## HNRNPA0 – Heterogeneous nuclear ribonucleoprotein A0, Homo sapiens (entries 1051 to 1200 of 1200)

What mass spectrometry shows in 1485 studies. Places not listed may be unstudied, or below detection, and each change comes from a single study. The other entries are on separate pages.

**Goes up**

formalin-fixed paraffin-embedded liver tissue from patients with hepatocellular carcinoma | lymphocyte-rich hepatocellular carcinoma vs adjacent normal tissue | 2.3-fold (n=13)
early-stage non-small cell lung cancer tumours | large cell neuroendocrine carcinoma vs adenocarcinoma | 1.5-fold (n=10)
conditioned culture medium of human Man-13 embryonic stem cells | E6 medium (no FGF2 or TGFβ, 48 h) vs E8 medium | 2-fold (n=4)
3D neural stem cell spheroids derived from human SBAD2 iPSCs by neural induction vs human SBAD2 induced pluripotent stem cells | day 21 neural stem cells vs day 0 iPSCs | 1.5-fold (n=5)
human neuroblastoma cells | CREB knockdown vs control | 3.1-fold (n=3)
formalin-fixed paraffin-embedded pancreas tissue from people | acinar cell carcinoma vs normal | 2.4-fold (n=9)
formalin-fixed paraffin-embedded pancreas tissue from people | pancreatoblastoma vs normal | 3.4-fold (n=9)
formalin-fixed paraffin-embedded soft tissue sarcoma tumours from patients | synovial sarcoma vs undifferentiated pleomorphic sarcoma | 1.6-fold (n=8)
human pluripotent stem cells differentiating into cerebral organoids | 8 days vs 0 min of differentiation | 1.3-fold (n=4)
human SW620 colorectal cancer cells | oxaliplatin vs untreated, both with OGT knockdown | 1.7-fold (n=3)

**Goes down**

primary B cells isolated from human peripheral blood and cultured | EBV infection (4 days) vs uninfected | 1.4-fold (n=3)
primary B cells isolated from human peripheral blood and cultured | EBV infection (7 days) vs uninfected | 1.5-fold (n=3)
primary B cells isolated from human peripheral blood and cultured | EBV infection (14 days) vs uninfected | 1.5-fold (n=3)
primary B cells isolated from human peripheral blood and cultured | EBV infection (28 days) vs uninfected | 1.5-fold (n=3)
sorted CD14++CD16- classical blood monocytes of adults | ARDS vs healthy control | 1.5-fold (n=4)
human bone marrow-derived mesenchymal stromal cells expanded in culture | adipogenic differentiation (14 days) vs undifferentiated | 2.1-fold (n=5)
brain organoids derived from human induced pluripotent stem cells | prototypic OROV BeAn infection vs mock | 1.9-fold (n=3)
brain organoids derived from human induced pluripotent stem cells | novel reassortant OROV infection vs mock | 1.7-fold (n=3)
chronically stimulated human primary CD8+ T cells expanded in culture | TWS119 (7 µmol/L) vs DMSO | 2.2-fold (n=3)
differentiated epithelial cells of human colon organoids grown in vitro vs stem cells of human colon organoids grown in vitro | differentiated cells vs stem cells | 1.8-fold (n=3)
10-week cortical organoids differentiated from human induced pluripotent stem cells vs human induced pluripotent stem cells (UCLiOO017-A-1 line) | cortical organoids (BrainPhys medium) vs undifferentiated iPSCs | 2.3-fold (n=3)
human neocortex-derived neuroepithelial stem cell cultures | 90 days of differentiation vs undifferentiated stem cells | 2.2-fold (n=3)
adipocytes differentiated in culture from stromal vascular fraction cells of human subcutaneous adipose tissue | rosiglitazone vs solvent control | 1.6-fold (n=7)
FACS-sorted erythroid cells from in vitro differentiation of human CD34+ hematopoietic stem and progenitor cells | orthochromatic stage vs polychromatophilic stage | 1.5-fold (n=4)
frontal cortex tissue homogenates from human donors | cerebral amyloid angiopathy vs non-demented controls (Braak 0-3) | 1.6-fold (n=5)
human gingival fibroblasts cultured in vitro | HSV-1 infection 48 h vs 0 h | 1.5-fold (n=3)
human gingival fibroblasts cultured in vitro | HSV-1 infection 72 h vs 0 h | 1.5-fold (n=3)
human GSC456 glioblastoma stem cells | YRDC knockdown vs control knockdown, both in high threonine medium | 1.3-fold (n=4)
human HCT116 colorectal cancer cells | BRG1 knockout after 8 months vs early time point | 1.4-fold (n=2)
human HCT116 colorectal cancer cells | CSC-enriched spheroids in serum-free 3D culture vs adherent parental cells in serum-containing medium | 1.5-fold (n=3)
urea-soluble insoluble fraction of human HEK293 cells transfected with huntingtin exon 1 constructs | Httex1 72Q-GFP vs GFP alone | 1.7-fold (n=3)
CD34-positive hematopoietic stem cells from mobilized peripheral blood of healthy donors, expanded in vitro | 14 days on 2D polystyrene vs day 0 | 2.7-fold (n=4)
CD34-positive hematopoietic stem cells from mobilized peripheral blood of healthy donors, expanded in vitro | 14 days on 3D PDMS scaffolds vs day 0 | 2.8-fold (n=4)
human induced pluripotent stem cells undergoing hepatogenic differentiation | day 12 of hepatogenic differentiation vs day 0 undifferentiated | 2.1-fold (n=4)
human induced pluripotent stem cells undergoing hepatogenic differentiation | day 12 of HC3X differentiation vs day 0 undifferentiated | 3-fold (n=4)
human induced pluripotent stem cells undergoing hepatogenic differentiation | day 20 of HC3X differentiation vs day 0 undifferentiated | 4-fold (n=4)
human HT-1080 fibrosarcoma cells | miR-940 overexpression vs control pre-miR transfection | 1.6-fold (n=4)
human hTERT RPE-1 retinal pigment epithelial cells | ionizing radiation-induced senescence vs proliferating cells | 2.2-fold (n=4)
proliferative early-passage human IMR90 lung fibroblasts | Inflachromene (5 days) vs untreated | 1.7-fold (n=3)
human iPSC-derived NGN2-induced glial-free excitatory neurons (igNeurons) differentiated from iPSCs | day 40 neurons vs undifferentiated iPSCs | 2.2-fold (n=3)
human H9 embryonic stem cell-derived induced neurons at day 20 of differentiation | ATG12 knockout vs wild type | 1.4-fold (n=4)
human iPSC-derived cardiomyocytes | day 60 vs day 5 of maturation, wild type | 2.4-fold (n=3)
human iPSC-derived endothelial cells vs human induced pluripotent stem cells | iPSC-derived endothelial cells (day 21) vs undifferentiated iPSCs | 2.3-fold (n=3)
human Ff-I01 iPSCs differentiated into hepatocyte-like cells in 2D culture | day 21 of differentiation vs day 0 iPSCs | 1.9-fold (n=3)
NP-40-soluble proteins of human K562 cells | heat shock (0 h recovery) vs mock shock | 2.2-fold (n=3)
NP-40-soluble proteins of human K562 cells | heat shock (1 h recovery) vs mock shock | 1.9-fold (n=3)
NP-40-soluble proteins of human K562 cells | heat shock (2 h recovery) vs mock shock | 1.8-fold (n=3)
NP-40-soluble proteins of human K562 cells | heat shock (3 h recovery) vs mock shock | 1.7-fold (n=3)
lysosomes isolated by Lyso-IP from human K562 CRISPRi cells (total lysosomal extract) | MYLIP knockdown vs non-targeting control | 1.6-fold (n=3)
lysosomes isolated by Lyso-IP from human K562 CRISPRi cells (total lysosomal extract) | ATP6V1E1 knockdown vs non-targeting control | 2.4-fold (n=3)
culture medium of human kidney PDGFRβ+ mesenchymal cells | TGF-β1 (72 h) vs untreated | 1.7-fold (n=3)
immortalized human KM155C25 skeletal muscle satellite cells | differentiation day 4 (96 h) vs proliferating myoblasts (day -1) | 1.4-fold (n=3)
RNA-crosslinked protein interphase (OOPS) from human KU812 cells | RUNX1 depletion vs control | 1.8-fold (n=3)
human LNCaP cells grown in charcoal-stripped serum medium | 10 nM R1881 vs ethanol vehicle | 1.8-fold (n=3)
membrane proteins from human lung adenocarcinoma cell lines | CL1-5 cell line vs CL1-0 cell line | 3.9-fold (n=3)
monocyte-derived myeloid cells from healthy human blood donors vs monocytes from healthy human blood donors | M2 macrophages vs monocytes | 1.9-fold (n=3)
human MDA-MB-231 breast cancer cells | palbociclib (7 days) vs DMSO, in serum-containing medium | 1.9-fold (n=2)
human MDA-MB-231 breast cancer cells | palbociclib (7 days) vs DMSO, serum-free medium for the last 24 h | 1.6-fold (n=3)
serum-free culture medium of human MDA-MB-231 breast cancer cells | palbociclib (7 days) vs DMSO | 1.4-fold (n=3)
human MDA-MB-435 cells | CPYPP (10 µM, 24 h) vs untreated | 2-fold (n=2)
human MOLM-13 acute myeloid leukemia cells | 0.5 µM decitabine vs untreated | 1.6-fold (n=4)
primary human myotubes differentiated in culture from skeletal muscle myoblasts in serum-free medium | day 10 vs day 1 of differentiation, with IGF1 | 1.5-fold (n=4)
iPSC-derived neural stem cells from human donors | 3D neurosphere culture vs 2D monolayer culture | 1.4-fold (n=5)
pancreatic cells differentiated in vitro from human embryonic stem cell line HUES8 | day 59 duct-like organoids vs day 13 pancreatic progenitors | 1.4-fold (n=3)
human PC3 prostate cancer cells vs human RWPE-1 benign prostate epithelial cells | PC3 prostate cancer cells vs benign RWPE-1 cells, both in MEM | 2.9-fold (n=3)
prostate tissue from men after radical prostatectomy | prostate cancer (all five grades pooled) vs benign prostatic hyperplasia | 5.2-fold (n=5)
human ReNcell neural stem cells differentiated into neurons | day 8 vs day 0 of neuronal induction, 2D culture | 1.3-fold (n=2)
human ReNcell neural stem cells differentiated into neurons | day 18 vs day 0 of neuronal induction, 2D culture | 1.8-fold (n=2)
human RPE1 cells arrested in G1 with palbociclib | palbociclib 6 days vs 2 days | 1.5-fold (n=3)
human RPE1 cells arrested in G1 with palbociclib | palbociclib alone (enlarged) vs palbociclib plus Torin1 for 6 days | 1.4-fold (n=3)
human RPE1 cells arrested in G1 with palbociclib | enlarged cells vs contact-inhibited cells, both in palbociclib for 6 days | 1.4-fold (n=3)
DNA-cross-linked proteins purified (PxP) from human RPE1 cells | 6 h recovery vs no recovery after 1.75 mM formaldehyde, wild type | 7-fold (n=3)
DNA-cross-linked proteins purified (PxP) from human RPE1 cells | 6 h recovery vs no recovery after 1.75 mM formaldehyde, CSB knockout | 6.8-fold (n=3)
human SH-SY5Y neuroblastoma cells | heterozygous USP7 knockout vs wild type, differentiated | 1.5-fold (n=3)
human THP-1 cells | Semliki Forest virus infection vs mock | 1.6-fold (n=4)
culture supernatant of human THP-1 cells | TNF plus cycloheximide (4 h) vs before treatment | 2.3-fold (n=4)
culture supernatant of human THP-1 cells | TNF plus cycloheximide (24 h) vs before treatment | 4.4-fold (n=4)
tumour interstitial fluid from human skin tumour biopsies | squamous cell carcinoma vs basal cell carcinoma | 2-fold (n=7)
tissue-engineered human veins | reconditioning with whole blood vs decellularized | 1.3-fold (n=15)
visceral abdominal adipose tissue of adults | severe obesity vs non-obese controls | 1.7-fold (n=16)
human WI-38 fibroblast cells | aging vs control | 2.6-fold

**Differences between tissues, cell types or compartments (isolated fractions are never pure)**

Homo sapiens | embryonal carcinoma cells vs foreskin fibroblasts | 2.9-fold higher (n=3)
Homo sapiens A549 cells | late vs early endosomes, infected without amphotericin B | 1.6-fold lower (n=3)
Homo sapiens | primary adipocytes vs stromal vascular fraction | 3.2-fold lower (n=7)
guanidine-HCl extracts of thoracic aortic aneurysm tissue from patients | anion exchange late peak vs protein extract | 3.9-fold lower (n=4)
archival FFPE triple-negative breast cancer tissue, laser-microdissected cellular neighborhoods | immune-enriched vs tumor-enriched cellular neighborhood | 1.6-fold lower (n=4)
Homo sapiens culture medium | CAF secretome vs colorectal cancer cell secretome | 1.8-fold lower (n=9)
Homo sapiens CD4+ T cells | nucleus vs cytosol, resting cells | 8.3-fold higher (n=3)
cortical brain tissue of healthy adult humans | isolated cerebral vessels vs bulk cortical tissue | 4.6-fold higher (n=4)
Homo sapiens cultured cells | nucleus vs cytoplasm in mock-infected cells | 69-fold higher (n=4)
formalin-fixed paraffin-embedded mid-gestation human fetal brain tissue (14-16 gestational weeks) | dorsal subventricular zone vs cerebral cortex | 3.1-fold lower (n=6)
Homo sapiens | embryonic stem cells vs foreskin fibroblasts | 2.9-fold higher (n=3)
Homo sapiens | fibroblasts vs embryonic stem cells | 1.8-fold lower (n=3)
Homo sapiens | fibroblasts vs iPSCs | 1.9-fold lower (n=3)
Homo sapiens | foreskin fibroblasts vs H9 embryonic stem cells | 2-fold lower (n=3)
Homo sapiens | foreskin fibroblasts vs HS980 embryonic stem cells | 1.7-fold lower (n=3)
Homo sapiens foreskin fibroblasts | nuclear vs cytoplasmic fraction, mock-infected | 2.7-fold higher (n=3)
Homo sapiens HEK293F cells | nuclear fraction vs cytoplasmic fraction | 26-fold higher (n=4)
human HEK293T cells expressing cleavable epitope-tagged REEP5 | microsomes vs cell lysate | 1.9-fold higher (n=3)
human HEK293T cells expressing cleavable epitope-tagged SEC61b | microsomes vs cell lysate | 1.9-fold higher (n=3)
Homo sapiens | HT-29 cells vs iPSCs | 1.5-fold lower (n=3)
Homo sapiens | HUVECs vs iPSCs | 3.4-fold lower (n=3)
Homo sapiens | KURAMOCHI vs CAOV3 cells | 1.6-fold higher (n=6)
sorted cells of the IDH1-mutant astrocytoma-derived line LGG275 after growth factor withdrawal | CD44-negative GLAST-negative oligodendrocyte-like cells vs CD44-positive GLAST-positive astrocyte-like cells | 2.5-fold higher (n=3)
Homo sapiens | liver sinusoidal endothelial cells vs hepatocytes | 2.1-fold higher (n=3)
extracellular vesicles from human MDA-MB-231 breast cancer cells | MoVes vs small EVs | 4.2-fold lower (n=3)
human neural stem cells | nucleus vs whole cell input | 3.6-fold higher (n=4)
human neural stem cells | nucleus vs cytosol | 3.2-fold higher (n=4)
Homo sapiens | hSYN1::dTomato+ neurons vs SOX2::EGFP+ progenitors at day 40 | 1.4-fold higher (n=3)
Homo sapiens | stroma vs tumor epithelium | 2.4-fold lower (n=15)
Homo sapiens | RKO cells vs iPSCs | 1.8-fold lower (n=3)
Homo sapiens skeletal muscle | type II vs type I fibers, before training | 1.6-fold lower (n=12)
Homo sapiens skeletal muscle | type II vs type I fibers, before training | 1.7-fold lower (n=12)
Homo sapiens | skull vs vertebra | 2.1-fold lower (n=15)
formalin-fixed paraffin-embedded mid-gestation human fetal brain tissue (14-16 gestational weeks) | spinal cord vs cerebral cortex | 3.9-fold lower (n=6)
human SW480 colorectal cancer cells | small extracellular vesicles vs cell lysate | 92-fold lower (n=3)
human SW480 colorectal cancer cells | small membrane-bound remnants vs cell lysate | 13-fold lower (n=3)
human SW620 colorectal cancer cells | large extracellular vesicles vs cell lysate | 61-fold lower (n=3)
human SW620 colorectal cancer cells | small membrane-bound remnants vs cell lysate | 11-fold lower (n=3)

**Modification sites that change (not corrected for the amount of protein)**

K133 ubiquitination (GlyGly-Lys) (Q13151): human A549-ACE2 cells | SARS-CoV-2 infection (24 h) vs mock | 2.3-fold higher (n=4)
S181 phosphorylation (Q13151): human PANC-1 pancreatic carcinoma cells | vvDD-IL2 vaccinia virus infection vs mock | 1.5-fold higher (n=4)
S188 phosphorylation (Q13151): human OVCAR5 ovarian cancer cells | cisplatin for 24 h vs untreated, V5 control cells | 5.1-fold lower (n=4)
S188 phosphorylation (Q13151): human OVCAR5 ovarian cancer cells | cisplatin for 24 h vs untreated, V5-CT45 cells | 6.7-fold lower (n=4)
S188 phosphorylation (Q13151): human PANC-1 pancreatic carcinoma cells | vvDD-IL2 vaccinia virus infection vs mock | 2-fold higher (n=4)
S188 phosphorylation (Q13151): human retinal pigment epithelial cells | USP7 inhibitor (2 h) vs untreated | 1.6-fold higher (n=3)
S188 phosphorylation (Q13151): human retinal pigment epithelial cells | USP7 inhibitor (4 h) vs untreated | 1.7-fold higher (n=2)
S188 phosphorylation (Q13151): human retinal pigment epithelial cells | okadaic acid vs untreated | 3.1-fold higher (n=3)
S188 phosphorylation (Q13151): human RPE-1 retinal pigment epithelial cells | DYRK1A(WT)-SFB overexpression vs parental | 2.2-fold lower (n=4)
S188 phosphorylation (Q13151): human RPE-1 retinal pigment epithelial cells | kinase-dead DYRK1A(K188R)-SFB vs wild-type DYRK1A-SFB overexpression | 2-fold higher (n=4)
S19 phosphorylation (Q13151): human DLD-1 cells | 10% serum (10 min) vs untreated | 38-fold lower (n=4)
S19 phosphorylation (Q13151): human ML-1 cells | 10% serum (10 min) vs untreated | 17-fold lower (n=4)
S21 phosphorylation (Q13151): human DLD-1 cells | 10% serum (10 min) vs untreated | 21-fold lower (n=4)
S270 phosphorylation (Q13151): human PANC-1 pancreatic carcinoma cells | vvDD-IL2 vaccinia virus infection vs mock | 2.5-fold higher (n=4)
S280 phosphorylation (Q13151): human MIA PaCa-2 pancreatic cancer cells | MRTX1257 (24 h) vs DMSO | 3.3-fold higher (n=4)
S280 phosphorylation (Q13151): human PANC-1 pancreatic carcinoma cells | vvDD-IL2 vaccinia virus infection vs mock | 1.9-fold higher (n=4)
S280 phosphorylation (Q13151): human pancreatic ductal adenocarcinoma cells | copanlisib plus subasumstat (24 h) vs vehicle control (24 h) | 1.6-fold higher (n=3)
S280 phosphorylation (Q13151): human retinal pigment epithelial cells | USP7 inhibitor (2 h) vs untreated | 1.6-fold higher (n=3)
S280 phosphorylation (Q13151): human retinal pigment epithelial cells | USP7 inhibitor (4 h) vs untreated | 2.4-fold higher (n=2)
S280 phosphorylation (Q13151): human retinal pigment epithelial cells | okadaic acid vs untreated | 1.5-fold higher (n=3)
S84 phosphorylation (Q13151): human MIA PaCa-2 pancreatic cancer cells | MRTX1257 (24 h) vs DMSO | 2.7-fold higher (n=4)
S84 phosphorylation (Q13151): human retinal pigment epithelial cells | USP7 inhibitor (2 h) vs untreated | 5.3-fold higher (n=3)
S84 phosphorylation (Q13151): human retinal pigment epithelial cells | USP7 inhibitor (4 h) vs untreated | 10-fold higher (n=2)
S84 phosphorylation (Q13151): human retinal pigment epithelial cells | okadaic acid vs untreated | 2.1-fold higher (n=3)
S84 phosphorylation (Q13151): human pluripotent stem cells differentiating into cerebral organoids | 8 days vs 0 min of differentiation | 1.5-fold higher (n=4)
S88 phosphorylation (Q13151): human retinal pigment epithelial cells | USP7 inhibitor (2 h) vs untreated | 6.6-fold higher (n=3)
S88 phosphorylation (Q13151): human retinal pigment epithelial cells | USP7 inhibitor (4 h) vs untreated | 15-fold higher (n=2)
S88 phosphorylation (Q13151): human retinal pigment epithelial cells | okadaic acid vs untreated | 3.2-fold higher (n=3)
S88 phosphorylation (Q13151): human pluripotent stem cells differentiating into cerebral organoids | 8 days vs 0 min of differentiation | 1.8-fold higher (n=4)
Y180 tyrosine phosphorylation (Q13151): human DOHH2 B-cell lymphoma cells | CSK inhibitor (15 min) vs DMSO | 1.9-fold lower (n=3)
Y180 tyrosine phosphorylation (Q13151): human DOHH2 B-cell lymphoma cells | CSK inhibitor (120 min) vs DMSO | 3.4-fold lower (n=3)